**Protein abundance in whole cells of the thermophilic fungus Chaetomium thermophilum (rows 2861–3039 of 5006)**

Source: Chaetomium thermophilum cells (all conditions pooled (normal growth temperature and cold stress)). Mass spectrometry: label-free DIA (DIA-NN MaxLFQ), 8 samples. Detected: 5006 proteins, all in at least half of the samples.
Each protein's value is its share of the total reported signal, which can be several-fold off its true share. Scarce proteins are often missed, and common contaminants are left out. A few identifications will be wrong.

| Rank | Symbol | Description | Share (ppm) | Detected in |
| --- | --- | --- | --- | --- |
| 2861 | CTHT_0068460 | Uncharacterized protein | 24 | 8/8 |
| 2862 | CTHT_0059270 | J domain-containing protein | 24 | 8/8 |
| 2863 | CTHT_0055080 | Small ribosomal subunit protein mS38 | 24 | 8/8 |
| 2864 | CTHT_0041990 | GTP cyclohydrolase II | 24 | 8/8 |
| 2865 | CTHT_0017430 | Casein kinase substrate phosphoprotein PP28 domain-containing protein | 24 | 8/8 |
| 2866 | CTHT_0027490 | Exosome complex component RRP45 | 24 | 8/8 |
| 2867 | CTHT_0036710 | CoA-binding domain-containing protein | 24 | 8/8 |
| 2868 | CTHT_0039270 | J domain-containing protein | 24 | 8/8 |
| 2869 | CTHT_0063270 | Uncharacterized protein | 24 | 8/8 |
| 2870 | CTHT_0047850 | F-box domain-containing protein | 24 | 8/8 |
| 2871 | CTHT_0051010 | EKC/KEOPS complex subunit BUD32 | 24 | 8/8 |
| 2872 | CTHT_0033450 | Uncharacterized protein | 24 | 8/8 |
| 2873 | CTHT_0039210 | Hydrolase-like protein | 24 | 8/8 |
| 2874 | CTHT_0013450 | Putative rho1 guanine nucleotide exchange factor | 24 | 8/8 |
| 2875 | CTHT_0004460 | General transcription and DNA repair factor IIH subunit TFB4 | 24 | 8/8 |
| 2876 | CTHT_0059490 | Peptidyl-prolyl cis-trans isomerase-like 1 | 24 | 8/8 |
| 2877 | CTHT_0023040 | Tetratricopeptide repeat protein 1 | 24 | 8/8 |
| 2878 | CTHT_0060700 |  | 24 | 8/8 |
| 2879 | CTHT_0042110 | Annexin | 24 | 8/8 |
| 2880 | CTHT_0009810 | glutathione-specific gamma-glutamylcyclotransferase | 24 | 8/8 |
| 2881 | CTHT_0070710 | Pseudouridine synthase-like protein | 24 | 8/8 |
| 2882 | CTHT_0011530 | Putative GDP-GTP exchange factor | 24 | 8/8 |
| 2883 | CTHT_0013390 | Sterol esterase-like protein | 24 | 8/8 |
| 2884 | CTHT_0055420 | SET domain-containing protein | 24 | 8/8 |
| 2885 | CTHT_0038020 | Spo7-like protein | 24 | 8/8 |
| 2886 | CTHT_0029230 | Dipeptidase | 24 | 8/8 |
| 2887 | CTHT_0025490 | protein-tyrosine-phosphatase | 24 | 8/8 |
| 2888 | CTHT_0051900 | Putative transcription factor | 24 | 8/8 |
| 2889 | CTHT_0010060 | Pre-mRNA splicing protein | 24 | 8/8 |
| 2890 | CTHT_0029460 | Phosphatidylinositol 4-kinase | 24 | 8/8 |
| 2891 | CTHT_0038050 | Queuine tRNA-ribosyltransferase catalytic subunit 1 | 24 | 8/8 |
| 2892 | CTHT_0013780 | Replication factor C subunit 5 | 24 | 8/8 |
| 2893 | CTHT_0046130 | Uncharacterized protein | 23 | 8/8 |
| 2894 | CTHT_0032860 | Synaptobrevin homolog YKT6 | 23 | 8/8 |
| 2895 | CTHT_0029200 | Nucleolar protein 16 | 23 | 8/8 |
| 2896 | CTHT_0069020 | Cyclin-like domain-containing protein | 23 | 8/8 |
| 2897 | CTHT_0016590 | DNA primase | 23 | 8/8 |
| 2898 | CTHT_0029820 | Rab GTPase activator-like protein | 23 | 8/8 |
| 2899 | CTHT_0051560 | Thioredoxin-like fold domain-containing protein | 23 | 8/8 |
| 2900 | CTHT_0014550 | DUF8035 domain-containing protein | 23 | 8/8 |
| 2901 | CTHT_0006720 | Uncharacterized protein | 23 | 8/8 |
| 2902 | CTHT_0014950 | Peptidyl-prolyl cis-trans isomerase | 23 | 8/8 |
| 2903 | CTHT_0067100 | Alpha-mannosidase | 23 | 8/8 |
| 2904 | CTHT_0049260 | Sterol 3-beta-glucosyltransferase | 23 | 8/8 |
| 2905 | CTHT_0024820 | Catalase | 23 | 8/8 |
| 2906 | CTHT_0070030 | Uncharacterized protein | 23 | 8/8 |
| 2907 | CTHT_0042510 | Putative nucleotide binding protein | 23 | 8/8 |
| 2908 | CTHT_0047820 | RmlD-like substrate binding domain-containing protein | 23 | 8/8 |
| 2909 | CTHT_0008850 | Putative transcription activator protein | 23 | 8/8 |
| 2910 | CTHT_0014880 | DNA/RNA-binding domain-containing protein | 23 | 8/8 |
| 2911 | CTHT_0073600 | GID complex catalytic subunit 2 | 23 | 8/8 |
| 2912 | CTHT_0059220 | DUF1776-domain-containing protein | 23 | 8/8 |
| 2913 | CTHT_0006660 | Vesicular-fusion protein SEC18 | 23 | 8/8 |
| 2914 | CTHT_0062390 | Uncharacterized protein | 23 | 8/8 |
| 2915 | CTHT_0054450 | C2H2-type domain-containing protein | 23 | 8/8 |
| 2916 | CTHT_0060230 | Bromodomain associated domain-containing protein | 23 | 8/8 |
| 2917 | CTHT_0052020 | Uncharacterized protein | 23 | 8/8 |
| 2918 | CTHT_0048460 | Oxidation resistance protein 1 | 23 | 8/8 |
| 2919 | CTHT_0065700 | Uncharacterized protein | 23 | 8/8 |
| 2920 | CTHT_0041950 | Peptidyl-prolyl cis-trans isomerase | 23 | 8/8 |
| 2921 | CTHT_0050810 | PNPLA domain-containing protein | 23 | 8/8 |
| 2922 | CTHT_0018040 | SWR1-complex protein 3 domain-containing protein | 23 | 8/8 |
| 2923 | CTHT_0067250 | Uncharacterized protein | 23 | 8/8 |
| 2924 | CTHT_0039200 | Uncharacterized protein | 23 | 8/8 |
| 2925 | CTHT_0043090 | Uncharacterized protein | 23 | 8/8 |
| 2926 | CTHT_0046520 | Protein sip5 | 23 | 8/8 |
| 2927 | CTHT_0049390 | Hydrolase-like protein | 23 | 8/8 |
| 2928 | CTHT_0044150 | Peptide-methionine (R)-S-oxide reductase | 23 | 8/8 |
| 2929 | SDA1 | Protein SDA1 | 23 | 8/8 |
| 2930 | CTHT_0054310 | Uncharacterized protein | 23 | 8/8 |
| 2931 | CTHT_0064260 | RING-type domain-containing protein | 23 | 8/8 |
| 2932 | CTHT_0042810 | Seipin-like protein | 23 | 8/8 |
| 2933 | CTHT_0038850 | Histidinol-phosphatase | 22 | 8/8 |
| 2934 | CTHT_0026500 | Serine palmitoyltransferase 2-like protein | 22 | 8/8 |
| 2935 | CTHT_0019790 | F-box domain-containing protein | 22 | 8/8 |
| 2936 | CTHT_0031160 | Ribonuclease P protein subunit | 22 | 8/8 |
| 2937 | CTHT_0034430 | Uncharacterized protein | 22 | 8/8 |
| 2938 | CTHT_0000200 | Mannan endo-1,6-alpha-mannosidase | 22 | 8/8 |
| 2939 | CTHT_0007830 | Phosphoinositide phospholipase C | 22 | 8/8 |
| 2940 | CTHT_0070050 | DUF1941 family protein | 22 | 8/8 |
| 2941 | CTHT_0060030 | Nuclear localization protein | 22 | 8/8 |
| 2942 | CTHT_0057280 | Geranylgeranyl transferase type-2 subunit beta | 22 | 8/8 |
| 2943 | CTHT_0005970 | Uncharacterized protein | 22 | 5/8 |
| 2944 | CTHT_0049230 | Condensin complex subunit 1 | 22 | 8/8 |
| 2945 | CTHT_0067760 | Transcription elongation factor SPT4 | 22 | 8/8 |
| 2946 | CTHT_0058950 | Ribonuclease P-like protein | 22 | 8/8 |
| 2947 | CTHT_0006710 | Transcription initiation factor TFIID subunit 4 | 22 | 8/8 |
| 2948 | CTHT_0053250 | Serine/threonine-protein phosphatase | 22 | 8/8 |
| 2949 | CTHT_0070100 | Putative chromatin binding protein | 22 | 8/8 |
| 2950 | CTHT_0023580 | tRNA uridine 5-carboxymethylaminomethyl modification enzyme C-terminal subdomain domain-containing protein | 22 | 8/8 |
| 2951 | CTHT_0022530 | Exocyst complex component SEC15 | 22 | 8/8 |
| 2952 | CTHT_0061720 | Putative finger protein | 22 | 8/8 |
| 2953 | CTHT_0073260 | Cytochrome c oxidase assembly factor 3 | 22 | 8/8 |
| 2954 | CTHT_0071110 | PH domain-containing protein | 22 | 8/8 |
| 2955 | CTHT_0055180 | RNA recognition motif-containing protein | 22 | 8/8 |
| 2956 | CTHT_0016530 | DSBA-like thioredoxin domain-containing protein | 22 | 8/8 |
| 2957 | CTHT_0015940 | Large ribosomal subunit protein uL30m | 22 | 8/8 |
| 2958 | NUP53 | Nucleoporin NUP53 | 22 | 8/8 |
| 2959 | CTHT_0059200 | Chromatin assembly factor 1-like protein | 22 | 8/8 |
| 2960 | CTHT_0013710 | A-kinase anchor protein 7-like phosphoesterase domain-containing protein | 22 | 8/8 |
| 2961 | CTHT_0020100 | Calcofluor white hypersensitive protein | 22 | 8/8 |
| 2962 | CTHT_0008470 | Uncharacterized protein | 22 | 8/8 |
| 2963 | CTHT_0042980 | HECT-type E3 ubiquitin transferase | 22 | 8/8 |
| 2964 | CTHT_0035290 | Ubiquitin-conjugating enzyme E2 2 | 22 | 8/8 |
| 2965 | CTHT_0016300 | Uncharacterized protein | 22 | 8/8 |
| 2966 | CTHT_0052690 | SET domain-containing protein | 22 | 8/8 |
| 2967 | CTHT_0034940 | CENP-V/GFA domain-containing protein | 22 | 8/8 |
| 2968 | CTHT_0009880 | Pre-mRNA-splicing factor ATP-dependent RNA helicase PRP16 | 22 | 8/8 |
| 2969 | CTHT_0052620 | DUF952 domain-containing protein | 22 | 8/8 |
| 2970 | CTHT_0047420 | Iron-sulfur cluster assembly protein | 22 | 8/8 |
| 2971 | CTHT_0032730 | Uncharacterized protein | 22 | 8/8 |
| 2972 | CTHT_0019980 | Methyltransferase type 11 domain-containing protein | 22 | 8/8 |
| 2973 | CTHT_0067470 | Karyogamy protein | 22 | 8/8 |
| 2974 | CTHT_0025280 | Uncharacterized protein | 22 | 8/8 |
| 2975 | CTHT_0032650 | Putative transcription factor kapC | 22 | 8/8 |
| 2976 | CTHT_0051890 | Kinetochore protein mis13 | 22 | 8/8 |
| 2977 | CTHT_0038170 | Non-structural maintenance of chromosomes element 1 homolog | 21 | 8/8 |
| 2978 | CTHT_0057820 | RING-type E3 ubiquitin transferase | 21 | 8/8 |
| 2979 | CTHT_0003220 | Trafficking protein particle complex subunit | 21 | 8/8 |
| 2980 | CTHT_0074270 | Splicing factor Cactin | 21 | 8/8 |
| 2981 | CTHT_0067630 | Altered inheritance of mitochondria protein 32 | 21 | 8/8 |
| 2982 | CTHT_0071570 | Pentatricopeptide repeat-containing protein | 21 | 8/8 |
| 2983 | CTHT_0045220 | rRNA methyltransferase 2, mitochondrial | 21 | 8/8 |
| 2984 | CTHT_0017490 | FHA domain-containing protein | 21 | 8/8 |
| 2985 | CTHT_0065080 | Origin recognition complex subunit 2 | 21 | 8/8 |
| 2986 | CTHT_0064120 | Phosphatidic acid phosphatase type 2/haloperoxidase domain-containing protein | 21 | 8/8 |
| 2987 | SPC34 | DASH complex subunit SPC34 | 21 | 8/8 |
| 2988 | CTHT_0016850 | Lethal giant larvae (Lgl)-like C-terminal domain-containing protein | 21 | 8/8 |
| 2989 | CTHT_0005030 | Endopeptidase inhibitor-like protein | 21 | 8/8 |
| 2990 | CTHT_0026670 | Enhancer of mRNA-decapping protein 3 | 21 | 8/8 |
| 2991 | CTHT_0034300 | Leucine carboxyl methyltransferase 1 | 21 | 8/8 |
| 2992 | CTHT_0066190 | ZW10 C-terminal helical domain-containing protein | 21 | 8/8 |
| 2993 | CTHT_0001180 | GTP-binding protein RHO3 | 21 | 8/8 |
| 2994 | CTHT_0009520 | Putative GTPase-activating protein | 21 | 8/8 |
| 2995 | CTHT_0009000 | BHLH domain-containing protein | 21 | 8/8 |
| 2996 | CTHT_0058140 | Transcription initiation factor IIA large subunit | 21 | 8/8 |
| 2997 | CTHT_0035830 | Signal peptidase complex catalytic subunit SEC11 | 21 | 8/8 |
| 2998 | CTHT_0013240 | Phosphatidylinositol 3-kinase VPS34 | 21 | 8/8 |
| 2999 | CTHT_0011170 | Mitochondrial adapter protein MCP1 transmembrane domain-containing protein | 21 | 8/8 |
| 3000 | CTHT_0030720 | P-type Na(+) transporter | 21 | 8/8 |
| 3001 | CTHT_0014400 | Cytochrome b mRNA-processing protein 4 | 21 | 8/8 |
| 3002 | CTHT_0061580 | Putative F-box protein | 21 | 8/8 |
| 3003 | CTHT_0006120 | Myb-like domain-containing protein | 21 | 8/8 |
| 3004 | CTHT_0067820 | Cytochrome c oxidase subunit 7 | 21 | 8/8 |
| 3005 | CTHT_0036990 | Aprataxin-like protein | 21 | 8/8 |
| 3006 | CTHT_0015110 | Uncharacterized protein | 21 | 8/8 |
| 3007 | CTHT_0040860 | Transcriptional regulatory protein RXT2 N-terminal domain-containing protein | 21 | 8/8 |
| 3008 | CTHT_0028950 | CBS domain-containing protein | 21 | 8/8 |
| 3009 | CTHT_0066300 | ribose-phosphate diphosphokinase | 21 | 8/8 |
| 3010 | CTHT_0024180 | Uncharacterized protein | 21 | 8/8 |
| 3011 | CTHT_0064740 | Putative sulfate transporter protein | 21 | 8/8 |
| 3012 | CTHT_0033970 | Putative ARF guanine-nucleotide exchange factor | 21 | 8/8 |
| 3013 | CTHT_0006280 | PSP proline-rich domain-containing protein | 20 | 8/8 |
| 3014 | CTHT_0026630 | GPI-anchored cell surface glycoprotein | 20 | 8/8 |
| 3015 | CTHT_0072890 | DNL-type domain-containing protein | 20 | 8/8 |
| 3016 | CTHT_0017440 | Uncharacterized protein | 20 | 8/8 |
| 3017 | CTHT_0049530 | NAD-dependent epimerase/dehydratase domain-containing protein | 20 | 8/8 |
| 3018 | CTHT_0010460 | N-acetyltransferase domain-containing protein | 20 | 8/8 |
| 3019 | CTHT_0041010 | Cross-pathway control protein 1 | 20 | 8/8 |
| 3020 | CTHT_0009370 | Glycine rich nucleic binding domain-containing protein | 20 | 8/8 |
| 3021 | CTHT_0040620 | 3-methyl-2-oxobutanoate hydroxymethyltransferase | 20 | 8/8 |
| 3022 | CTHT_0035430 | Uncharacterized protein | 20 | 8/8 |
| 3023 | CTHT_0014750 | Pre-rRNA-processing protein IPI3 | 20 | 8/8 |
| 3024 | CTHT_0036450 | Calcium channel YVC1-like C-terminal transmembrane domain-containing protein | 20 | 8/8 |
| 3025 | CTHT_0040700 | Crh-like protein | 20 | 8/8 |
| 3026 | CTHT_0015050 | DNA-directed RNA polymerase subunit | 20 | 8/8 |
| 3027 | CTHT_0066320 | Glycerophosphocholine acyltransferase 1 | 20 | 8/8 |
| 3028 | CTHT_0058820 | Uncharacterized protein | 20 | 8/8 |
| 3029 | CTHT_0054570 | DUF8004 domain-containing protein | 20 | 8/8 |
| 3030 | CTHT_0063610 | DNA-binding protein hexbp-like protein | 20 | 8/8 |
| 3031 | CTHT_0031880 | NADP-dependent oxidoreductase domain-containing protein | 20 | 8/8 |
| 3032 | CTHT_0037350 | catechol O-methyltransferase | 20 | 8/8 |
| 3033 | CTHT_0047700 | Very long-chain fatty acid transport protein | 20 | 8/8 |
| 3034 | CTHT_0025020 | Ribosomal RNA-processing protein 15 | 20 | 8/8 |
| 3035 | CTHT_0024630 | Nucleolar complex-associated protein 3 | 20 | 8/8 |
| 3036 | CTHT_0028180 | Hypercellular protein hypA-like protein | 20 | 8/8 |
| 3037 | CTHT_0036030 | RNA polymerase II holoenzyme cyclin-like subunit | 20 | 8/8 |
| 3038 | CTHT_0059260 | J domain-containing protein | 20 | 8/8 |
| 3039 | CTHT_0044490 | Uncharacterized protein | 20 | 8/8 |